# SRPRA – Signal recognition particle receptor subunit alpha, Homo sapiens [P08240] (entries 1 to 254 of 1017)

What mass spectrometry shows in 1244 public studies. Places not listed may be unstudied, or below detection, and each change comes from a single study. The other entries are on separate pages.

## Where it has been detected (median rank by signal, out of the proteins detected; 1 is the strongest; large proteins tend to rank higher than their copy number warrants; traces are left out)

- N/TERT-1 keratinocytes  #280 of 6900 (1 study)
- 1BR3-hTERT cells  #290 of 7400 (1 study)
- MKN45 cells  #200 of 2400 (1 study)
- valve interstitial cells  #380 of 7600 (1 study)
- right atrial appendage  #280 of 3900 (1 study)
- osteoblasts  #370 of 7100 (1 study)
- THP-1 macrophages (Homo sapiens with Vaccinia virus)  #390 of 7200 (1 study)
- mesangial cells  #400 of 6800 (1 study)
- HFFF-TERT fibroblasts (Homo sapiens with Human betaherpesvirus 5)  #400 of 7000 (2 studies, 380 to 430)
- cultured breast cell line  #410 of 6900 (1 study)
- MDA-MB-231-LM2 cells  #380 of 5600 (1 study)
- pancreas  #330 of 3600 (6 studies, 280 to 1600)
- OKF6/TERT1 cells  #370 of 4100 (1 study)
- JJN-3 cells  #540 of 8400 (1 study)
- SK-MEL-147 cells  #550 of 8000 (1 study)
- ovarian clear cell carcinoma cells  #480 of 6100 (1 study)
- NCI-H929 cells  #590 of 8500 (1 study)
- MRC-5 cells (Homo sapiens with Simian adenovirus Y25 with Severe acute respiratory syndrome coronavirus 2)  #510 of 5900 (1 study)
- giant cell tumor of bone cells  #560 of 7000 (1 study)
- fibroblasts (Homo sapiens with Human betaherpesvirus 5)  #550 of 6900 (1 study)
- TIG-3 cells  #550 of 6700 (1 study)
- OCI-Ly1 cells  #620 of 7900 (1 study)
- urothelial cells (Homo sapiens with BK polyomavirus)  #610 of 7500 (1 study)
- renal proximal tubular epithelial cells (Homo sapiens with BK polyomavirus)  #610 of 7500 (1 study)
- Huh7 cells (Homo sapiens with MERS coronavirus)  #580 of 6900 (1 study)
- BLM cells  #620 of 7700 (1 study)
- NUGC-4 cells  #340 of 2300 (1 study)
- urothelial cells  #620 of 7500 (1 study)
- RH36 cells  #470 of 4300 (1 study)
- renal proximal tubular epithelial cells  #620 of 7500 (1 study)
- HaCaT cells (Homo sapiens with Human alphaherpesvirus 1)  #550 of 5800 (1 study)
- bone marrow plasma cells  #510 of 4900 (2 studies, 210 to 810)
- HFFF-TERT fibroblasts (Homo sapiens with Vaccinia virus)  #610 of 6900 (2 studies, 410 to 820)
- cultured cancer cells  #670 of 8300 (1 study)
- HFFF-TERT fibroblasts  #620 of 6900 (2 studies, 410 to 840)
- SU.86.86 cells  #680 of 7900 (1 study)
- astrocytes (Homo sapiens with Human immunodeficiency virus 1 with Severe acute respiratory syndrome coronavirus 2)  #590 of 5600 (1 study)
- Flp-In T-REx 293 cells  #720 of 8300 (1 study)
- TEX cells  #660 of 6800 (1 study)
- liver sinusoidal endothelial cells  #670 of 6800 (1 study)
- MDA-MB-468 cells  #610 of 5600 (5 studies, 280 to 1300)
- astrocytes (Homo sapiens with Severe acute respiratory syndrome coronavirus 2)  #610 of 5600 (1 study)
- exocrine pancreas  #620 of 5800 (2 studies, 610 to 630)
- olfactory neuroepithelial cells  #450 of 2900 (1 study)
- bone marrow mesenchymal stem cells  #520 of 4000 (3 studies, 260 to 1100)
- iPSC-derived neuronal cells  #730 of 7600 (1 study)
- iPSC-derived endothelial cells  #690 of 6700 (1 study)
- KBM-7 cells  #730 of 7500 (1 study)
- HFFF2 cells (Homo sapiens with Human betaherpesvirus 5)  #700 of 6800 (1 study)
- hepatic stellate cells  #690 of 6400 (1 study)
- MUTZ-3 cells  #560 of 4200 (1 study)
- HPNE cells  #610 of 4900 (1 study)
- cervical squamous cell carcinoma cells  #700 of 6300 (1 study)
- HFE145 cells  #430 of 2400 (1 study)
- NCI-H1568 cells  #740 of 7200 (1 study)
- THP-1 cells (Homo sapiens with Semliki Forest virus)  #630 of 4900 (1 study)
- HFF-1 cells (Homo sapiens with Human betaherpesvirus 5)  #640 of 5100 (1 study)
- HFFF2 cells  #740 of 6700 (1 study)
- THP-1 macrophages  #630 of 4800 (9 studies, middle half 480 to 680)
- SF188 cells  #490 of 2800 (1 study)
- bone marrow stromal stem cells  #580 of 3700 (1 study)
- liver spheroids  #580 of 3700 (2 studies, 430 to 730)
- pleura  #710 of 5500 (1 study)
- T2 cells  #650 of 4700 (1 study)
- LS1034 cells  #850 of 7900 (1 study)
- cancer cell lines  #800 of 6900 (2 studies, 780 to 820)
- DAOY cells  #740 of 5900 (2 studies, 490 to 980)
- fibroblasts (Homo sapiens with human cytomegalovirus)  #780 of 6600 (1 study)
- MRC-5 cells  #660 of 4700 (2 studies, 530 to 790)
- Mono-Mac-6 cells  #750 of 6000 (1 study)
- fibroblasts (Homo sapiens with Murine respirovirus)  #830 of 7300 (1 study)
- kidney tubular epithelial cells  #930 of 9200 (1 study)
- bladder cancer cell lines  #680 of 4900 (1 study)
- GSC456 glioblastoma stem cells  #810 of 7000 (1 study)
- prostate cancer cells  #820 of 7100 (3 studies, 810 to 2100)
- adipose-derived stem cells  #550 of 3100 (1 study)
- tumor pericytes  #740 of 5600 (1 study)
- fibroblasts  #760 of 5700 (6 studies, 600 to 1300)
- Huh7 cells (Homo sapiens with SARS coronavirus)  #810 of 6500 (1 study)
- PLB-985 cells  #780 of 5900 (1 study)
- HT-1080 cells  #720 of 5000 (5 studies, 240 to 1000)
- RD cells (Homo sapiens with Enterovirus A71)  #520 of 2600 (1 study)
- VM-Cub-1 cells  #500 of 2400 (1 study)
- exocrine pancreas parenchyma  #520 of 2500 (1 study)
- testis  #790 of 5700 (1 study)
- endothelial cells  #680 of 4300 (1 study)
- 293T cells (Homo sapiens with Severe acute respiratory syndrome coronavirus 2)  #920 of 7600 (1 study)
- metastatic pancreatic ductal adenocarcinoma tumor  #880 of 7000 (1 study)
- WM239A cells  #900 of 7200 (1 study)
- A375 cells  #820 of 5900 (14 studies, middle half 530 to 1400)
- synovial membrane  #900 of 7000 (1 study)
- RT-112 cells  #550 of 2600 (1 study)
- RC-K8 cells  #960 of 7800 (1 study)
- gastric cancer cell lines  #940 of 7500 (1 study)
- HSMM-C3 cells  #700 of 4100 (1 study)
- MDA-MB-435 cells  #500 of 2000 (1 study)
- HL-60 cells  #750 of 4600 (6 studies, 480 to 1400)
- ERα-CALUX cells  #770 of 4700 (1 study)
- H4 cells  #810 of 5100 (1 study)
- hepatocytes  #670 of 3500 (7 studies, 420 to 1100)
- THP-1 cells (Homo sapiens with Mycobacterium marinum)  #640 of 3100 (1 study)
- HUVEC-CS cells  #900 of 5900 (1 study)
- KMS-34 cells  #800 of 4700 (1 study)
- LP-1 cells  #1100 of 8100 (1 study)
- LM3 cells  #850 of 5300 (1 study)
- low-density neutrophils  #670 of 3200 (1 study)
- HBLAK cells  #590 of 2400 (1 study)
- THP-1 cells  #800 of 4400 (17 studies, middle half 610 to 1000)
- nasal mucosa  #760 of 4000 (1 study)
- 1321N1 cells  #1300 of 11000 (1 study)
- LS180 cells  #1300 of 11000 (1 study)
- ME-1 cells  #920 of 5800 (1 study)
- tumor  #960 of 6200 (1 study)
- A673 cells  #940 of 5900 (2 studies, 600 to 1300)
- MM6 cells  #940 of 5900 (1 study)
- SUM159PT cells  #910 of 5600 (5 studies, 240 to 1400)
- Huh7 cells  #1000 of 6900 (13 studies, middle half 810 to 1300)
- SNU-423 cells  #1000 of 6600 (1 study)
- D283 Med cells  #1200 of 9600 (1 study)
- hTERT RPE-1 cells  #1000 of 7100 (3 studies, 570 to 1600)
- retinal pigment epithelium  #1000 of 7100 (1 study)
- colorectal cancer organoids  #990 of 6300 (2 studies, 580 to 1400)
- HUVEC  #970 of 6000 (7 studies, 680 to 1900)
- NALM-6 cells  #1100 of 8100 (1 study)
- osteosarcoma cells  #1100 of 7100 (1 study)
- Hep3B2.1-7 cells  #1000 of 6600 (1 study)
- U1 cells (Homo sapiens with Human immunodeficiency virus 1)  #1000 of 6400 (1 study)
- LM2 cells  #1100 of 7400 (1 study)
- ARPE-19 cells  #1000 of 6600 (2 studies, 600 to 1500)
- mesenchymal stem cells  #890 of 4800 (4 studies, 270 to 1000)
- BxPC-3 cells  #750 of 3300 (3 studies, 750 to 1300)
- MCF7 and T47D cells  #1100 of 7400 (1 study)
- SKM-1 cells  #1000 of 6000 (1 study)
- glioblastoma cells  #1100 of 7200 (3 studies, 700 to 1800)
- DKFZ-BT40 cells  #980 of 5600 (1 study)
- Hs 578T cells  #980 of 5600 (2 studies, 400 to 1600)
- U937 cells  #1000 of 5800 (5 studies, 790 to 1700)
- placenta barrier model  #1100 of 7000 (1 study)
- proximal tubular epithelial cells  #1100 of 6400 (1 study)
- SW1990 cells  #1100 of 7000 (1 study)
- H226 cells  #740 of 3100 (1 study)
- hTERT-BJ-5ta fibroblasts  #640 of 2300 (1 study)
- KYSE-270 cells  #1200 of 8300 (1 study)
- myocardium  #1000 of 6000 (1 study)
- COR-L24 cells  #1200 of 8500 (1 study)
- PEO1 cells  #1100 of 6300 (1 study)
- CD34+ hematopoietic stem/progenitor cells  #1100 of 7000 (1 study)
- foreskin fibroblasts  #960 of 5100 (2 studies, 410 to 1500)
- AMO-1 cells  #970 of 5300 (1 study)
- pancreatic neuroendocrine neoplasm  #1100 of 7000 (1 study)
- OCI-AML2 cells  #990 of 5200 (2 studies, 860 to 1100)
- A-498 cells  #1200 of 7400 (1 study)
- acute myeloid leukemia cells  #900 of 4300 (1 study)
- OPM-2 cells  #1200 of 8100 (1 study)
- NCI-H292 cells  #1100 of 6000 (1 study)
- bone marrow-derived mesenchymal stromal cells  #350 of 650 (1 study)
- MM.1S cells  #1000 of 5600 (8 studies, middle half 660 to 1400)
- T-ALL cells  #1200 of 7500 (1 study)
- trophectoderm stem cells  #760 of 3000 (1 study)
- pancreatic tumor  #1300 of 8200 (2 studies, 1100 to 1400)
- SK-MEL-2 cells  #1100 of 6600 (1 study)
- NCH82 cells  #710 of 2600 (1 study)
- Calu-3 cells (Homo sapiens with Severe acute respiratory syndrome coronavirus 2)  #1200 of 7400 (4 studies, 680 to 2300)
- vertebra bone marrow  #1000 of 5400 (1 study)
- BJ-5ta cells  #1100 of 6400 (1 study)
- Ewing sarcoma cells  #1200 of 7300 (1 study)
- pericytes  #1100 of 6500 (1 study)
- NCI-H660 cells  #1400 of 9500 (1 study)
- HMy2.C1R cells  #1200 of 7700 (1 study)
- Ewing sarcoma xenograft tumors (Homo sapiens with Mus musculus)  #1100 of 5600 (1 study)
- HD-MB03 cells  #940 of 4300 (2 studies, 150 to 1700)
- embryoid bodies  #1200 of 7200 (1 study)
- Mast97 cells  #1400 of 8700 (1 study)
- CD4+ CAR-T cells  #1000 of 5100 (1 study)
- CD8+ CAR-T cells  #1200 of 6400 (1 study)
- pancreatic islets  #990 of 4700 (3 studies, 240 to 1100)
- glioma stem cells  #1200 of 7000 (3 studies, 600 to 1700)
- HFFF-TERT fibroblasts (Homo sapiens with human cytomegalovirus)  #1100 of 5800 (1 study)
- BJ fibroblasts  #730 of 2500 (1 study)
- iPSC-derived neural cells  #1300 of 8300 (1 study)
- Patu-T cells  #770 of 2800 (1 study)
- dermal microvascular endothelial cells  #1200 of 6700 (2 studies, 990 to 1400)
- cancer-associated fibroblasts  #1200 of 6700 (2 studies, 350 to 2100)
- KG-1a cells  #1100 of 6000 (1 study)
- HEK293T cells (Homo sapiens with Severe acute respiratory syndrome coronavirus 2)  #1100 of 5200 (1 study)
- MelJuSo cells  #1100 of 5000 (2 studies, 560 to 1600)
- meibomian gland carcinoma cells  #920 of 3800 (1 study)
- DKFZ-BT66 cells  #1100 of 5700 (1 study)
- Tig120 fibroblasts  #880 of 3500 (1 study)
- lymphoblastoid cells  #910 of 3600 (2 studies, 770 to 1000)
- SW480 cells  #1200 of 6700 (8 studies, middle half 1000 to 1400)
- SIG-M5 cells  #1200 of 5800 (1 study)
- LPS141 cells  #1200 of 6600 (1 study)
- ovarian tumor  #1300 of 7300 (3 studies, 1200 to 1500)
- monocytes (Homo sapiens with Zika virus)  #820 of 2800 (1 study)
- OCI-AML5 cells  #1200 of 5900 (1 study)
- MOLT-4 cells  #1200 of 5600 (2 studies, 1100 to 1200)
- Ramos cells  #1200 of 5500 (4 studies, 560 to 1400)
- HEL92.1.7 cells  #1200 of 5800 (1 study)
- TT cells  #1400 of 8100 (1 study)
- tumor-associated macrophages  #1100 of 4700 (2 studies, 820 to 1300)
- IMR-90 cells  #1300 of 7500 (1 study)
- HLE-B3 cells  #1100 of 4600 (1 study)
- dermal lymphatic endothelial cells  #1100 of 4600 (1 study)
- glioblastoma stem cells  #840 of 2900 (2 studies, 420 to 1300)
- gingival epithelial cells  #530 of 1100 (1 study)
- RMG-1 cells  #790 of 2500 (1 study)
- RPE1 cells  #860 of 3000 (5 studies, 810 to 1500)
- peripheral blood leukemia cells  #1200 of 5600 (3 studies, 1000 to 1300)
- MAST109 cells  #1500 of 8700 (1 study)
- T cells  #1000 of 4400 (5 studies, 520 to 2300)
- SNU-C5 cells (Homo sapiens with Escherichia coli)  #1500 of 9100 (1 study)
- Caco-2 cells (Homo sapiens with Severe acute respiratory syndrome coronavirus 2)  #1100 of 5100 (4 studies, 670 to 1500)
- OECM-1 cells  #1300 of 6700 (1 study)
- PL-21 cells  #1200 of 5700 (1 study)
- NCI-H23 cells  #1200 of 5400 (2 studies, 920 to 1500)
- bone marrow mesenchymal stromal cells  #1100 of 4800 (2 studies, 950 to 1300)
- N/TERT keratinocytes  #1100 of 4700 (1 study)
- CD4+CCR6+ T cells  #1100 of 5000 (1 study)
- HEK293 Flp-In cells  #1500 of 8400 (1 study)
- NBL-S cells  #1000 of 3900 (1 study)
- Calu-3 cells  #1400 of 7400 (2 studies, 580 to 2200)
- LX-2 cells  #1400 of 7300 (2 studies, 1100 to 1600)
- liver  #1100 of 4700 (21 studies, middle half 900 to 1400)
- luminal progenitor cells  #1200 of 5800 (1 study)
- SD-1 cells  #1200 of 5700 (1 study)
- T-REx-293 cells  #1400 of 7100 (2 studies, 980 to 1800)
- peripheral blood AML blasts  #1200 of 5500 (1 study)
- astrocytes  #1100 of 4800 (2 studies, 540 to 1700)
- Panc 10.05 cells  #1200 of 5500 (1 study)
- RD cells  #1400 of 7700 (2 studies, 560 to 2300)
- pericytes (Homo sapiens with Human immunodeficiency virus 1 with Severe acute respiratory syndrome coronavirus 2)  #1300 of 6500 (1 study)
- HT-29 cells  #1400 of 7100 (6 studies, 460 to 2100)
- intermediate monocytes  #1100 of 4100 (1 study)
- A549-hACE2 cells (Homo sapiens with Severe acute respiratory syndrome coronavirus 2)  #1400 of 6700 (1 study)
- pericytes (Homo sapiens with Severe acute respiratory syndrome coronavirus 2)  #1300 of 6500 (1 study)
- MOLM-13 cells  #1300 of 5800 (3 studies, 1100 to 2200)
- Merkel cell carcinoma xenograft tumor (Homo sapiens with Mus musculus)  #1700 of 11000 (1 study)
- pelvis bone marrow  #1200 of 5500 (1 study)
- iPSC-derived microglia  #1400 of 6700 (2 studies, 920 to 1800)
- Expi293F cells  #970 of 3400 (1 study)
- Panc-1 cells  #1300 of 6200 (6 studies, 490 to 1900)
- myospheres  #830 of 2500 (1 study)
- HMC3 cells  #1500 of 8100 (2 studies, 980 to 2000)
- brain endothelial cells  #1600 of 8500 (1 study)
- iPSC-derived astrocytes  #1400 of 6800 (4 studies, 630 to 1600)
- primary hepatocytes  #1200 of 4900 (3 studies, 1100 to 1200)
- gingival fibroblasts (Homo sapiens with Human alphaherpesvirus 1)  #1200 of 5200 (1 study)
- pancreatic cancer cells  #1300 of 6300 (3 studies, 1200 to 1700)
- SiHa cells (Homo sapiens with Human papillomavirus type 16)  #1100 of 3900 (1 study)
- transplanted colon organoids  #1200 of 4700 (1 study)
- KM12L4a cells  #1300 of 5600 (1 study)
- K562 cells  #1300 of 6000 (22 studies, middle half 1100 to 1900)
- SK-MEL-28 cells  #1400 of 7000 (2 studies, 1000 to 1800)